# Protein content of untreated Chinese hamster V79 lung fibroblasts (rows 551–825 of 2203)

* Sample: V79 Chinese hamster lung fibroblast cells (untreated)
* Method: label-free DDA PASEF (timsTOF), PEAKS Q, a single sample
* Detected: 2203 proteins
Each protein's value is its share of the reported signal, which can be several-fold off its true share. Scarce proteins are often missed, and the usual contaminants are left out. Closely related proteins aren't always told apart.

* H671_4g12054 (Acetyltransferase component of pyruvate dehydrogenase complex) | 270 ppm
* H671_1g3509 (60S ribosomal protein L34) | 270 ppm
* Twf1 (Twinfilin-1) | 270 ppm
* CgPICR_003791 | 270 ppm
* CgPICR_003094 | 270 ppm
* I79_008693 (Histone H1.3) | 260 ppm
* H671_4g12469 (DNA (cytosine-5)-methyltransferase) | 260 ppm
* BSG (Basigin) | 260 ppm
* CgPICR_001290 (Casein kinase II subunit alpha) | 260 ppm
* CgPICR_016243 | 260 ppm
* Hnrnpr (Heterogeneous nuclear ribonucleoprotein Q) | 260 ppm
* CgPICR_010685 | 260 ppm
* CgPICR_007506 (Elongator complex protein 3) | 260 ppm
* CgPICR_007353 (Receptor protein-tyrosine kinase) | 260 ppm
* I79_004104 (UDP-glucose:glycoprotein glucosyltransferase 1) | 260 ppm
* CgPICR_000119 | 260 ppm
* I79_008602 (NADH-ubiquinone oxidoreductase 75 kDa subunit mitochondrial) | 260 ppm
* CgPICR_020911 | 260 ppm
* I79_020448 (COP9 signalosome complex subunit 4) | 260 ppm
* PARP1 (Poly [ADP-ribose] polymerase 1) | 260 ppm
* I79_004785 (Septin-9) | 260 ppm
* I79_015272 (Superoxide dismutase) | 260 ppm
* CgPICR_004453 (Leucine zipper-EF-hand-containing transmembrane protein 1) | 260 ppm
* CgPICR_020008 (60S ribosomal protein L36) | 250 ppm
* CgPICR_001493 (Deoxyuridine 5'-triphosphate nucleotidohydrolase) | 250 ppm
* H671_1g1422 (Sorting nexin-27-like protein) | 250 ppm
* CgPICR_002471 | 250 ppm
* CgPICR_002182 (TRA2B) | 250 ppm
* I79_012022 (Peptidylprolyl isomerase) | 250 ppm
* I79_000619 (Non-specific serine/threonine protein kinase) | 250 ppm
* I79_008418 (Vesicle-fusing ATPase) | 250 ppm
* CgPICR_009619 | 250 ppm
* CgPICR_019914 (Creatine kinase) | 250 ppm
* CgPICR_006399 | 250 ppm
* CgPICR_013515 (LMNA) | 240 ppm
* H671_1g2184 (Cyclin-dependent kinase 6-like protein) | 240 ppm
* COPE (Coatomer subunit epsilon) | 240 ppm
* CgPICR_000243 | 240 ppm
* H671_3g9592 (Ribonucleoside-diphosphate reductase) | 240 ppm
* H671_1g1298 (Reticulon) | 240 ppm
* EIF3H (Eukaryotic translation initiation factor 3 subunit H) | 240 ppm
* CgPICR_001046 (MKI67 FHA domain-interacting nucleolar phosphoprotein) | 240 ppm
* I79_018909 (Proteasome-associated protein ECM29-like) | 240 ppm
* H671_2g5755 (Transportin-1-like protein) | 240 ppm
* SNRPD3 (Small nuclear ribonucleoprotein Sm D3) | 240 ppm
* I79_007425 (Dihydroorotate dehydrogenase (quinone) mitochondrial) | 240 ppm
* CgPICR_015419 (26S proteasome non-ATPase regulatory subunit 5) | 240 ppm
* I79_003042 (CD44 antigen) | 240 ppm
* CgPICR_017565 (ACAA2) | 240 ppm
* CgPICR_009743 (BRCA2 and CDKN1A-interacting protein) | 230 ppm
* CgPICR_007672 | 230 ppm
* H671_3g8947 (Myoferlin isoform 1) | 230 ppm
* CgPICR_009635 (Cathepsin D) | 230 ppm
* H671_1g1063 (AIR carboxylase) | 230 ppm
* CgPICR_001834 (FACT complex subunit SSRP1) | 230 ppm
* H671_1g1559 (Dynactin subunit 2-like isoform 1) | 230 ppm
* I79_002741 (Fragile X mental retardation syndrome-related protein 2) | 230 ppm
* CgPICR_007617 | 230 ppm
* H671_1g3006 (Translation Initiation factor eIF-4e-like domain containing protein) | 230 ppm
* I79_006363 (Heterogeneous nuclear ribonucleoprotein U) | 230 ppm
* I79_018864 (Mitotic checkpoint protein BUB3) | 230 ppm
* CgPICR_015505 | 230 ppm
* Tomm34 (Mitochondrial import receptor subunit TOM34) | 230 ppm
* CgPICR_016207 (6-phosphogluconolactonase) | 220 ppm
* H671_3g9101 (Phosphatidylinositol-binding clathrin assembly protein) | 220 ppm
* CgPICR_002553 (Exportin-T) | 220 ppm
* CgPICR_004974 (AIR carboxylase) | 220 ppm
* CgPICR_002455 | 220 ppm
* I79_013714 (Ubiquitin-conjugating enzyme E2 N) | 220 ppm
* CgPICR_015703 | 220 ppm
* I79_003356 (Aspartate--tRNA ligase cytoplasmic) | 220 ppm
* H671_4g12124 (Glucosidase 2 subunit beta) | 220 ppm
* CgPICR_018613 (26S proteasome AAA-ATPase subunit RPT3) | 220 ppm
* I79_012389 (26S proteasome AAA-ATPase subunit RPT3) | 220 ppm
* CgPICR_017881 (TAR DNA-binding protein 43) | 220 ppm
* I79_024237 (Fructose-bisphosphate aldolase) | 210 ppm
* CgPICR_003477 (Fructose-bisphosphate aldolase) | 210 ppm
* LONP1 (Lon protease homolog mitochondrial) | 210 ppm
* Ndufa4 (Cytochrome c oxidase subunit NDUFA4) | 210 ppm
* LOC100752363 (Nodal modulator 1) | 210 ppm
* CgPICR_019912 (Eukaryotic translation initiation factor 5) | 210 ppm
* I79_002775 (Very long-chain specific acyl-CoA dehydrogenase mitochondrial) | 210 ppm
* H671_7g18341 (Putative nuclear protein localization protein 4 like protein) | 210 ppm
* CgPICR_007012 (CTP synthase) | 210 ppm
* FAU (Small ribosomal subunit protein eS30) | 210 ppm
* CgPICR_009478 (40S ribosomal protein S30) | 210 ppm
* I79_023846 (40S ribosomal protein S30) | 210 ppm
* H671_4g12865 (Dynamin-1-like protein) | 210 ppm
* CgPICR_013812 (SUCLG1) | 210 ppm
* I79_000779 (T-complex protein 1 subunit theta) | 210 ppm
* I79_002145 (Ribosomal L1 domain-containing protein 1) | 210 ppm
* H671_21527 (Protein ETHE1) | 210 ppm
* H671_1g4009 (RNA transcription translation and transport factor protein) | 210 ppm
* I79_013899 (mRNA cap guanine-N7 methyltransferase) | 210 ppm
* I79_023964 (RNA helicase) | 200 ppm
* H671_4g11399 (Radixin) | 200 ppm
* H671_1g3322 (ATP-binding cassette sub-family F member 1-like protein) | 200 ppm
* CgPICR_003537 (Replication protein A subunit) | 200 ppm
* H671_1g3007 (Methionine aminopeptidase) | 200 ppm
* I79_023004 (Arsenite-resistance protein 2) | 200 ppm
* I79_012882 (Macrophage-capping protein) | 200 ppm
* H671_7g18351 (CTP:phosphoethanolamine cytidylyltransferase) | 200 ppm
* CgPICR_005707 (RNA helicase) | 200 ppm
* I79_017392 (Guanine nucleotide-binding protein G(I)/G(S)/G(T) subunit beta-1) | 200 ppm
* I79_006904 (Histone deacetylase) | 200 ppm
* CgPICR_019787 | 200 ppm
* I79_011714 (Polymerase I and transcript release factor) | 200 ppm
* I79_015996 (Serine/threonine-protein phosphatase 2A 55 kDa regulatory subunit B) | 200 ppm
* CgPICR_012007 | 200 ppm
* H671_4g12379 (Import receptor subunit TOM70-like protein) | 200 ppm
* I79_015733 (Prenylcysteine oxidase) | 190 ppm
* H671_4g11735 (Mitogen-activated protein kinase) | 190 ppm
* I79_012198 (Ras suppressor protein 1) | 190 ppm
* CgPICR_022998 (Glutamine--fructose-6-phosphate transaminase (isomerizing)) | 190 ppm
* Bzw2 (eIF5-mimic protein 1) | 190 ppm
* CgPICR_011222 | 190 ppm
* I79_019118 (ADP-ribosylation factor 3) | 190 ppm
* I79_006726 (Protein quaking) | 190 ppm
* I79_017128 (26S proteasome regulatory subunit RPN11) | 190 ppm
* CgPICR_001755 (Complex I-30kD) | 190 ppm
* CgPICR_007328 (ER membrane protein complex subunit 1) | 190 ppm
* I79_014347 (Signal recognition particle 68 kDa protein) | 190 ppm
* H671_3g8735 (Cleavage and polyadenylation specificity factor subunit 5) | 190 ppm
* ICAM1 (Intercellular adhesion molecule 1) | 190 ppm
* APOA1BP (NAD(P)H-hydrate epimerase) | 190 ppm
* I79_014183 (Proto-oncogene C-crk) | 190 ppm
* I79_013360 (Bleomycin hydrolase) | 190 ppm
* CgPICR_011333 (GATOR complex protein SEC13) | 190 ppm
* I79_008297 (Importin subunit alpha) | 180 ppm
* CgPICR_014708 (Ubiquitin carboxyl-terminal hydrolase) | 180 ppm
* H671_2g6399 (Non-specific serine/threonine protein kinase) | 180 ppm
* CgPICR_009335 (Isocitrate dehydrogenase) | 180 ppm
* CgPICR_017858 (Procollagen-lysine 5-dioxygenase) | 180 ppm
* Lman2 (Lectin, mannose-binding 2) | 180 ppm
* I79_020170 (Proteasome subunit beta) | 180 ppm
* I79_014456 (Isocitrate dehydrogenase) | 180 ppm
* CgPICR_000411 (Isocitrate dehydrogenase) | 180 ppm
* H671_3g9035 (Major vault protein) | 180 ppm
* CgPICR_004074 | 180 ppm
* I79_000778 (T-complex protein 1 subunit theta) | 180 ppm
* CgPICR_007654 (Protein arginine N-methyltransferase 5) | 180 ppm
* CgPICR_012165 (Acetoacetyl-CoA synthetase) | 180 ppm
* H671_2g6766 (Superkiller viralicidic activity 2-like 2) | 180 ppm
* PDH-A1 (Pyruvate dehydrogenase E1 component subunit alpha) | 180 ppm
* CgPICR_008462 (TMEM33) | 180 ppm
* CgPICR_018726 (LIM and SH3 domain protein 1) | 180 ppm
* I79_006766 (Importin subunit alpha) | 180 ppm
* CgPICR_007740 | 180 ppm
* CgPICR_000282 (Tripeptidyl-peptidase 2) | 180 ppm
* I79_004204 (Syntaxin-12) | 170 ppm
* Bdh1 (D-beta-hydroxybutyrate dehydrogenase, mitochondrial) | 170 ppm
* CgPICR_008352 | 170 ppm
* CgPICR_005955 (ATP synthase subunit) | 170 ppm
* CgPICR_006905 (F-actin-capping protein subunit alpha) | 170 ppm
* CgPICR_011731 (ARPC1B) | 170 ppm
* Dpp7 (Dipeptidyl peptidase 2) | 170 ppm
* CgPICR_004512 (EWSR1) | 170 ppm
* H671_1g1184 (RNA-binding protein EWS) | 170 ppm
* HPRT1 (Hypoxanthine-guanine phosphoribosyltransferase) | 170 ppm
* H671_2g6092 (Succinyl-CoA:3-ketoacid-coenzyme A transferase) | 170 ppm
* H671_xg20529 (3-hydroxyacyl-CoA dehydrogenase type-2) | 170 ppm
* I79_004230 (Glutamine amidotransferase) | 170 ppm
* H671_2g5588 (Polyketide synthase/Fatty acid synthase KR containing protein) | 170 ppm
* CgPICR_009731 (GLRX3) | 170 ppm
* CgPICR_015593 | 170 ppm
* I79_001016 (Protein mago nashi-like) | 170 ppm
* H671_8g19395 (Protein mago nashi homolog 2) | 170 ppm
* CgPICR_001029 (RNA helicase) | 170 ppm
* CgPICR_003188 | 170 ppm
* H671_3g10220 (Ataxin-2-like protein) | 170 ppm
* CgPICR_001350 (Protein transport protein SEC23) | 170 ppm
* I79_014624 (Aldehyde oxidase) | 170 ppm
* CgPICR_008327 | 170 ppm
* CgPICR_015717 (Calcium-transporting ATPase) | 170 ppm
* Rab5c (small monomeric GTPase) | 170 ppm
* CgPICR_016970 | 170 ppm
* H671_xg19913 (Heterogeneous nuclear ribonucleoprotein G-like 1-like protein) | 170 ppm
* H671_2g5982 (Coatomer subunit zeta) | 160 ppm
* Snrpa1 (Small nuclear ribonucleoprotein polypeptide A') | 160 ppm
* CgPICR_009798 (Leukocyte elastase inhibitor A) | 160 ppm
* CgPICR_017159 (FNTA) | 160 ppm
* CgPICR_015496 (Signal sequence receptor subunit alpha) | 160 ppm
* H671_5g15168 (Putative UPF0556 protein C19orf10 like protein) | 160 ppm
* I79_011666 (14-3-3 protein beta/alpha) | 160 ppm
* CgPICR_012761 (Nuclear autoantigenic sperm protein) | 160 ppm
* H671_2g6218 (Phospholipase A-2-activating protein) | 160 ppm
* H671_3g9661 (Metastasis-associated protein MTA2) | 160 ppm
* CgPICR_011771 (High affinity cationic amino acid transporter 1) | 160 ppm
* PAFAH1B1 (Platelet-activating factor acetylhydrolase IB subunit alpha) | 160 ppm
* CgPICR_007642 | 160 ppm
* CgPICR_014645 | 160 ppm
* H671_4g12847 (Catenin beta-1) | 160 ppm
* LOC100757098 (Cytochrome c, somatic) | 160 ppm
* CgPICR_000142 (RNA helicase) | 160 ppm
* CgPICR_019307 (Aldehyde dehydrogenase family 16 member A1) | 160 ppm
* I79_017591 (Ras-related protein Rab-1B) | 160 ppm
* H671_1g1529 (DNA-directed RNA polymerases I and III subunit RPAC1) | 160 ppm
* CgPICR_008893 | 160 ppm
* I79_003036 (Catalase) | 160 ppm
* H671_1g3182 (Cold shock domain-containing protein E1-like protein) | 160 ppm
* CgPICR_021140 | 160 ppm
* CgPICR_001971 (Activated leukocyte cell adhesion molecule) | 160 ppm
* CgPICR_016818 (FTSJ3) | 160 ppm
* CgPICR_011104 | 160 ppm
* I79_014532 (Sushi von Willebrand factor type A EGF and pentraxin domain-containing protein 1) | 160 ppm
* CgPICR_017292 (Procollagen-lysine 5-dioxygenase) | 150 ppm
* H671_7g18640 (AP complex subunit beta) | 150 ppm
* TOP1 (DNA topoisomerase 1) | 150 ppm
* I79_009386 (Filamin-B) | 150 ppm
* CgPICR_000719 | 150 ppm
* I79_012757 (4-trimethylaminobutyraldehyde dehydrogenase) | 150 ppm
* I79_019291 (AP-2 complex subunit alpha) | 150 ppm
* H671_3g11319 (Ras-related protein Rab-18) | 150 ppm
* LOC100756430 (Copine-1) | 150 ppm
* CgPICR_012019 | 150 ppm
* CgPICR_019116 | 150 ppm
* CgPICR_005293 (Nucleolar GTP-binding protein 1) | 150 ppm
* H671_xg20247 (Putative UPF0368 protein Cxorf26 like protein) | 150 ppm
* I79_021326 (Lactadherin) | 150 ppm
* CgPICR_009319 | 150 ppm
* CgPICR_002762 (NUP155) | 150 ppm
* CgPICR_013085 (Calponin) | 150 ppm
* CgPICR_002253 (UFD1L) | 150 ppm
* H671_1g3754 (Cleavage and polyadenylation specificity factor subunit 6) | 150 ppm
* I79_009349 (m7GpppX diphosphatase) | 150 ppm
* I79_012143 (Stomatin-like protein 2) | 150 ppm
* CgPICR_002623 (Protein phosphatase 1 regulatory subunit) | 150 ppm
* H671_4g13419 (Signal recognition particle receptor subunit beta) | 150 ppm
* LOC100752921 (Peptidyl-prolyl cis-trans isomerase D) | 150 ppm
* CgPICR_016927 | 150 ppm
* I79_020210 (Copine-3) | 150 ppm
* CgPICR_006396 (HADHB) | 150 ppm
* I79_012871 (U4/U6.U5 tri-snRNP-associated protein 2) | 150 ppm
* I79_007819 (Leukotriene A-4 hydrolase) | 150 ppm
* CgPICR_002699 (Leukotriene A(4) hydrolase) | 150 ppm
* CgPICR_017917 | 150 ppm
* H671_3g9259 (Pitrilysin metalloproteinase 1) | 150 ppm
* Emd (Emerin) | 150 ppm
* I79_008488 (Heterogeneous nuclear ribonucleoprotein F) | 140 ppm
* Rrm2 (Ribonucleoside-diphosphate reductase subunit M2) | 140 ppm
* CgPICR_010906 (Fatty acyl-CoA reductase) | 140 ppm
* CgPICR_009559 (Serine/threonine-protein phosphatase) | 140 ppm
* I79_007616 (Protein disulfide-isomerase) | 140 ppm
* CgPICR_007801 (Sidoreflexin) | 140 ppm
* CgPICR_003743 | 140 ppm
* SNRPD2 (Small nuclear ribonucleoprotein Sm D2) | 140 ppm
* CgPICR_012843 (RNA helicase) | 140 ppm
* I79_007563 (Vacuolar protein sorting-associated protein VTA1-like) | 140 ppm
* H671_1g2857 (Glutathione transferase) | 140 ppm
* CgPICR_018662 (26S proteasome non-ATPase regulatory subunit 8) | 140 ppm
* CgPICR_015474 | 140 ppm
* H671_xg20658 (Isocitrate dehydrogenase) | 140 ppm
* CgPICR_019341 (DNA polymerase) | 140 ppm
* H671_2g6033 (Citrate hydro-lyase) | 140 ppm
* Cpt2 (Carnitine O-palmitoyltransferase 2, mitochondrial) | 140 ppm
* H671_21539 (Putative cleft lip and palate transmembrane protein 1 like protein) | 140 ppm
* H671_2g6353 (Aldehyde dehydrogenase (NAD(+))) | 130 ppm
* ASNA1 (ATPase Asna1) | 130 ppm
* CgPICR_018332 | 130 ppm
* I79_001272 (Integrin alpha-6) | 130 ppm
* I79_000753 (Sodium/potassium-transporting ATPase subunit beta) | 130 ppm
* I79_009616 (Lamin-A/C) | 130 ppm
* I79_002368 (Brain-specific angiogenesis inhibitor 1-associated protein 2) | 130 ppm
* H671_xg20017 (60S ribosomal protein L36a-like protein) | 130 ppm
* CgPICR_016519 | 130 ppm
* I79_009931 (60S ribosomal protein L36a) | 130 ppm
* CgPICR_008211 (60S ribosomal protein L36a) | 130 ppm
* CgPICR_013908 (60S ribosomal protein L36a) | 130 ppm
* CgPICR_000485 (Aspartyl aminopeptidase) | 130 ppm
* I79_020977 (E2 ubiquitin-conjugating enzyme) | 130 ppm
* CgPICR_013198 | 130 ppm
* CgPICR_002600 | 130 ppm
* H671_2g5662 (Long-chain specific acyl-CoA dehydrogenase mitochondrial) | 130 ppm
* CgPICR_001342 (XRN2) | 130 ppm
* I79_019750 (Peroxiredoxin-5) | 130 ppm